== Circulating extracellular vesicle preparations from blood plasma of term human neonates on the first day of life ==

Extracellular vesicles are membrane-bound particles shed by blood cells, platelets and endothelium into the circulation. Here they were isolated from plasma of healthy full-term newborns sampled on day 1 of life, as the reference group for a study of preterm infants and blood coagulation.

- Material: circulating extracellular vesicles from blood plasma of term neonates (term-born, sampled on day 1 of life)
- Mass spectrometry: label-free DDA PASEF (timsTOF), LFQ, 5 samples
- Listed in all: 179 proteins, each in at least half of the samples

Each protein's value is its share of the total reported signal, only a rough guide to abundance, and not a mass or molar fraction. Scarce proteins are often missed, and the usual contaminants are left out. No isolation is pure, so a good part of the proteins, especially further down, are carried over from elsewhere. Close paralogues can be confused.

rank	gene name	protein name	abundance (ppm)	detected in	known location
1	ALB	Albumin	170000	5/5	secreted
2	IGHG3	Immunoglobulin heavy constant gamma 3	80000	5/5	secreted and cell membrane
3	IGKC	Immunoglobulin kappa constant	78000	5/5	secreted and cell membrane
4	IGHG1	Immunoglobulin heavy constant gamma 1	64000	5/5	secreted and cell membrane
5	IGHG2	Immunoglobulin heavy constant gamma 2	58000	5/5	secreted and cell membrane
6	APOA1	Apolipoprotein A-I	38000	5/5	secreted
7	ORM1	Alpha-1-acid glycoprotein 1	32000	5/5	secreted
8	A2M	Alpha-2-macroglobulin	28000	5/5	secreted
9	SERPINA1	Alpha-1-antitrypsin	27000	5/5	secreted and endoplasmic reticulum
10	FGA	Fibrinogen alpha chain	27000	5/5	secreted
11	HBA1	Hemoglobin subunit alpha	24000	5/5	
12	TF	Serotransferrin	18000	5/5	secreted
13	HBG2	Hemoglobin subunit gamma-2	17000	5/5	
14	FGB	Fibrinogen beta chain	17000	5/5	secreted
15	SERPINA3	Alpha-1-antichymotrypsin	16000	5/5	secreted
16	AHSG	Alpha-2-HS-glycoprotein	15000	5/5	secreted
17	FGG	Fibrinogen gamma chain	15000	5/5	secreted
18	C3	Complement C3	14000	5/5	secreted and cell surface
19	GC	Vitamin D-binding protein	12000	5/5	secreted
20	APOE	Apolipoprotein E	9200	5/5	secreted and extracellular space
21	HPX	Hemopexin	9100	5/5	secreted
22	SERPING1	Plasma protease C1 inhibitor	8900	5/5	secreted
23	HBB	Hemoglobin subunit beta	8400	5/5	
24	C4B	Complement C4-B	8200	5/5	secreted and synapse
25	SERPINC1	Antithrombin-III	7200	5/5	secreted and extracellular space
26	AGT	Angiotensinogen	7000	5/5	secreted
27	APOA4	Apolipoprotein A-IV	6700	5/5	secreted
28	TTR	Transthyretin	6400	5/5	secreted and cytoplasm
29	APOB	Apolipoprotein B-100	5900	5/5	cytoplasm and secreted
30	CP	Ceruloplasmin	5700	5/5	secreted
31	IGLC2/IGLC6	Immunoglobulin lambda constant 2	5600	5/5	secreted and cell membrane
32	VTN	Vitronectin	5400	5/5	secreted and extracellular space
33	IGKV2-28/IGKV2D-28	Immunoglobulin kappa variable 2-28	5300	5/5	secreted and cell membrane
34	GSN	Gelsolin	5200	5/5	cytoplasm and cytoskeleton
35	ITIH4	Inter-alpha-trypsin inhibitor heavy chain H4	4800	5/5	secreted
36	ITIH2	Inter-alpha-trypsin inhibitor heavy chain H2	4700	5/5	secreted
37	A1BG	Alpha-1B-glycoprotein	4500	5/5	secreted
38	SERPINF2	Alpha-2-antiplasmin	4400	5/5	secreted
39	ORM2	Alpha-1-acid glycoprotein 2	3800	5/5	secreted
40	ITIH1	Inter-alpha-trypsin inhibitor heavy chain H1	3500	5/5	secreted
41	LRG1	Leucine-rich alpha-2-glycoprotein	3400	5/5	secreted
42	CFB	Complement factor B	3200	5/5	secreted and cell surface
43	LGALS3BP	Galectin-3-binding protein	3100	5/5	secreted and extracellular space
44	APOC3	Apolipoprotein C-III	3100	5/5	secreted
45	IGHV3-74/IGHV3-66/IGHV3-30-5/…	Immunoglobulin heavy variable 3-74	3100	5/5	secreted and cell membrane
46	HP	Haptoglobin	3100	5/5	secreted
47	SAA4	Serum amyloid A-4 protein	2500	5/5	secreted
48	ADIPOQ	Adiponectin	2500	5/5	secreted
49	APOA2	Apolipoprotein A-II	2400	5/5	secreted
50	KNG1	Kininogen-1	2400	5/5	secreted and extracellular space
51	CFH	Complement factor H	2300	5/5	secreted
52	IGHM	Immunoglobulin heavy constant mu	2300	5/5	secreted and cell membrane
53	C7	Complement component C7	2300	5/5	secreted and target cell membrane
54	PLG	Plasminogen	2100	5/5	secreted
55	AFP	Alpha-fetoprotein	2100	5/5	secreted
56	CLU	Clusterin	2000	5/5	secreted and cytoplasm
57	F12	Coagulation factor XII	1900	5/5	secreted
58	PI16	Peptidase inhibitor 16	1700	5/5	secreted
59	F10	Coagulation factor X	1700	5/5	secreted
60	SERPINF1	Pigment epithelium-derived factor	1600	5/5	secreted and melanosome
61	IGKV3-20/IGKV3D-20	Immunoglobulin kappa variable 3-20	1600	5/5	secreted and cell membrane
62	ITIH3	Inter-alpha-trypsin inhibitor heavy chain H3	1600	5/5	secreted
63	APOC1	Apolipoprotein C-I	1600	5/5	secreted
64	IGLV3-21	Immunoglobulin lambda variable 3-21	1600	5/5	secreted and cell membrane
65	APOM	Apolipoprotein M	1500	5/5	secreted
66	AFM	Afamin	1400	5/5	secreted
67	AZGP1	Zinc-alpha-2-glycoprotein	1400	5/5	secreted
68	C5	Complement C5	1300	5/5	secreted and target cell membrane
69	IGHV3-49	Immunoglobulin heavy variable 3-49	1200	5/5	secreted and cell membrane
70	IGHG4	Immunoglobulin heavy constant gamma 4	1100	5/5	secreted and cell membrane
71	HRG	Histidine-rich glycoprotein	1100	5/5	secreted
72	CFI	Complement factor I	1000	5/5	secreted and extracellular space
73	SERPINA7	Thyroxine-binding globulin	1000	5/5	secreted
74	APOC2	Apolipoprotein C-II	1000	5/5	secreted
75	F2	Prothrombin	1000	5/5	secreted and extracellular space
76	C2	Complement C2	970	5/5	secreted and cell surface
77	IGKV4-1	Immunoglobulin kappa variable 4-1	920	5/5	secreted and cell membrane
78	SERPIND1	Heparin cofactor 2	850	5/5	
79	SAA1	Serum amyloid A-1 protein	790	5/5	secreted
80	SERPINA6	Corticosteroid-binding globulin	760	5/5	secreted
81	FN1	Fibronectin	710	5/5	secreted and extracellular space
82	TGFBI	Transforming growth factor-beta-induced protein ig-h3	690	5/5	secreted and extracellular space
83	C6	Complement component C6	660	5/5	secreted and target cell membrane
84	LUM	Lumican	640	5/5	secreted and extracellular space
85	C1S	Complement C1s subcomponent	610	5/5	secreted and cell surface
86	IGHV4-38-2	Immunoglobulin heavy variable 4-38-2	590	5/5	secreted and cell membrane
87	AMBP	Protein AMBP	560	5/5	secreted and endoplasmic reticulum
88	APCS	Serum amyloid P-component	550	5/5	secreted
89	PON1	Serum paraoxonase/arylesterase 1	550	5/5	secreted and extracellular space
90	ACTG1/ACTB	Actin, cytoplasmic 2	540	5/5	cytoplasm and cytoskeleton
91	F5	Coagulation factor V	540	5/5	secreted
92	IGLL5/IGLC1	Immunoglobulin lambda-like polypeptide 5	480	5/5	secreted
93	LBP	Lipopolysaccharide-binding protein	480	5/5	secreted and cytoplasmic granule membrane
94	VASN	Vasorin	470	5/5	membrane and secreted
95	S100A9	Protein S100-A9	450	5/5	secreted and cytoplasm
96	C1QB	Complement C1q subcomponent subunit B	450	3/5	secreted and cell surface
97	C1R	Complement C1r subcomponent	440	5/5	secreted and cell surface
98	APOD	Apolipoprotein D	400	5/5	secreted
99	IGKV6D-21/IGKV6-21/IGKV6D-41	Immunoglobulin kappa variable 6D-21	400	5/5	secreted and cell membrane
100	PROS1	Vitamin K-dependent protein S	400	5/5	secreted
101	C8A	Complement component C8 alpha chain	390	5/5	secreted and target cell membrane
102	SERPINA4	Kallistatin	390	5/5	secreted
103	RBP4	Retinol-binding protein 4	360	4/5	secreted
104	FBLN1	Fibulin-1	350	5/5	secreted and extracellular space
105	VCAM1	Vascular cell adhesion protein 1	330	5/5	cell membrane and secreted
106	PGLYRP2	N-acetylmuramoyl-L-alanine amidase	330	5/5	secreted and membrane
107	C1RL	Complement C1r subcomponent-like protein	330	5/5	secreted
108	POSTN	Periostin	310	5/5	Golgi and secreted
109	HPR	Haptoglobin-related protein	310	5/5	secreted
110	BCHE	Cholinesterase	290	5/5	secreted
111	KLKB1	Plasma kallikrein	290	5/5	secreted
112	F9	Coagulation factor IX	290	5/5	secreted
113	IGHV4-4	Immunoglobulin heavy variable 4-4	280	5/5	secreted and cell membrane
114	MBL2	Mannose-binding protein C	270	4/5	secreted
115	HSPG2	Basement membrane-specific heparan sulfate proteoglycan core protein	260	5/5	secreted and extracellular space
116	CPN1	Carboxypeptidase N catalytic chain	260	5/5	secreted and extracellular space
117	IGFALS	Insulin-like growth factor-binding protein complex acid labile subunit	250	5/5	secreted and extracellular space
118	PROC	Vitamin K-dependent protein C	250	5/5	secreted and Golgi
119	GGH	Gamma-glutamyl hydrolase	250	5/5	secreted and extracellular space
120	IGHV3-43D/IGHV3-9/IGHV3-20/…	Immunoglobulin heavy variable 3-43D	240	4/5	secreted and cell membrane
121	C9	Complement component C9	240	5/5	secreted and target cell membrane
122	HSP90AA1	Heat shock protein HSP 90-alpha	240	3/5	nucleus and cytoplasm
123	IGHV3-15	Immunoglobulin heavy variable 3-15	220	4/5	secreted and cell membrane
124	SPTLC2/SPTLC3	Serine palmitoyltransferase 2	210	5/5	endoplasmic reticulum
125	FCN3	Ficolin-3	210	5/5	secreted
126	NCAM1	Neural cell adhesion molecule 1	200	5/5	cell membrane and secreted
127	C4A	Complement C4-A	190	5/5	secreted and synapse
128	C8B	Complement component C8 beta chain	180	5/5	secreted and target cell membrane
129	FCGR3B	Low affinity immunoglobulin gamma Fc region receptor III-B	170	5/5	cell membrane and secreted
130	NID1	Nidogen-1	160	5/5	secreted and extracellular space
131	CHL1	Neural cell adhesion molecule L1-like protein	160	5/5	cell membrane and secreted
132	ATRN	Attractin	150	5/5	cell membrane and secreted
133	MST1	Hepatocyte growth factor-like protein	150	5/5	secreted
134	CD14	Monocyte differentiation antigen CD14	150	5/5	cell membrane and secreted
135	CPN2	Carboxypeptidase N subunit 2	150	5/5	secreted
136	PLTP	Phospholipid transfer protein	140	5/5	secreted and nucleus
137	HABP2	Factor VII-activating protease	130	5/5	secreted
138	F13A1	Coagulation factor XIII A chain	130	5/5	cytoplasm and secreted
139	GAPDH	Glyceraldehyde-3-phosphate dehydrogenase	130	3/5	cytoplasm and cytosol
140	CFD	Complement factor D	130	4/5	secreted
141	THBS1	Thrombospondin-1	130	5/5	secreted and cell surface
142	IGLV1-36	Immunoglobulin lambda variable 1-36	130	3/5	secreted and cell membrane
143	SHBG	Sex hormone-binding globulin	130	5/5	secreted
144	F13B	Coagulation factor XIII B chain	120	5/5	secreted
145	APOH	Beta-2-glycoprotein 1	120	5/5	secreted
146	BTD	Biotinidase	110	3/5	secreted and extracellular space
147	NRP1	Neuropilin-1	110	5/5	secreted and mitochondrion
148	PKM	Pyruvate kinase PKM	110	5/5	cytoplasm and nucleus
149	APMAP	Adipocyte plasma membrane-associated protein	100	5/5	membrane
150	C1QC	Complement C1q subcomponent subunit C	100	4/5	secreted and cell surface
151	TNXB	Tenascin-X	98	5/5	secreted and extracellular space
152	CDH5	Cadherin-5	97	5/5	cell junction and adherens junction
153	TFRC	Transferrin receptor protein 1	87	5/5	cell membrane and melanosome
154	ECM1	Extracellular matrix protein 1	80	3/5	secreted and extracellular space
155	ANPEP	Aminopeptidase N	73	5/5	cell membrane
156	LDHB	L-lactate dehydrogenase B chain	73	5/5	cytoplasm and mitochondrion
157	CAT	Catalase	65	4/5	peroxisome
158	S100A8	Protein S100-A8	63	5/5	secreted and cytoplasm
159	QSOX1	Sulfhydryl oxidase 1	62	5/5	Golgi and secreted
160	SERPINA10	Protein Z-dependent protease inhibitor	57	5/5	secreted
161	COL2A1	Collagen alpha-1(II) chain	55	5/5	secreted and extracellular space
162	SPP1	Osteopontin	53	5/5	secreted
163	TNC	Tenascin	49	5/5	secreted and extracellular space
164	OLFM1	Noelin	48	3/5	secreted and synapse
165	VWF	von Willebrand factor	47	5/5	secreted and extracellular space
166	ENO1	Alpha-enolase	45	5/5	cytoplasm and cell membrane
167	PRDX6	Peroxiredoxin-6	44	4/5	cytoplasm and lysosome
168	COL6A3	Collagen alpha-3(VI) chain	43	5/5	secreted and extracellular space
169	COL1A1	Collagen alpha-1(I) chain	41	3/5	secreted and extracellular space
170	NEO1	Neogenin	41	4/5	cell membrane
171	ALDOA	Fructose-bisphosphate aldolase A	38	4/5	cytoplasm and myofibril
172	CRP	C-reactive protein	36	3/5	secreted
173	LCP1/PLS3	Plastin-2	34	4/5	cytoplasm and cytoskeleton
174	CA1	Carbonic anhydrase 1	29	3/5	cytoplasm
175	PLXDC2	Plexin domain-containing protein 2	26	3/5	membrane
176	IGHA1	Immunoglobulin heavy constant alpha 1	24	4/5	secreted and cell membrane
177	HSPA5	Endoplasmic reticulum chaperone BiP	22	3/5	endoplasmic reticulum and melanosome
178	COL6A1	Collagen alpha-1(VI) chain	19	3/5	secreted and extracellular space
179	HBM	Hemoglobin subunit mu	18	4/5	

Abundant plasma proteins such as albumin, immunoglobulins, apolipoproteins and fibrinogen dominate, as is usual for vesicle preparations from plasma, so the list reflects both vesicles and co-isolated plasma. Fetal hemoglobin gamma chain sits alongside adult alpha and beta chains, as expected in a newborn.